== CGN (Cingulin), Sus scrofa [A0A287AXZ5] ==

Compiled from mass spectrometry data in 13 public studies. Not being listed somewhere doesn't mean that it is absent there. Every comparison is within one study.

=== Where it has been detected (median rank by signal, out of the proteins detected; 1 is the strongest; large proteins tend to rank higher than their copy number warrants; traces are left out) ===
* endometrium	no. 330 of 5100 (1 study)
* stomach fundus	no. 530 of 2400 (1 study)
* stomach pylorus	no. 800 of 3000 (1 study)
* cecum	no. 940 of 3500 (1 study)
* duodenum	no. 1200 of 3500 (1 study)
* IPEC-J2 cells	no. 890 of 2000 (1 study)
* jejunum	no. 1200 of 3500 (1 study)
* IPEC-J2 cells (Sus scrofa with Salmonella enterica)	no. 920 of 2100 (1 study)
* pancreas	no. 1800 of 6500 (2 studies)
* ileum	no. 1300 of 3300 (1 study)
* pancreatic ductal organoids	no. 2100 of 8300 (1 study)
* liver	no. 1900 of 5600 (1 study)
* pituitary gland	no. 2100 of 6400 (1 study)
* anterior pituitary cells	no. 2200 of 6400 (1 study)
* lung lower lobe	no. 1600 of 3200 (1 study)
* lung	no. 2000 of 4600 (1 study)
* proximal colon	no. 2000 of 3500 (1 study)
* lung upper lobe	no. 1900 of 2900 (1 study)
* lung	no. 2300 of 4200 (2 studies, 1600 to 3100)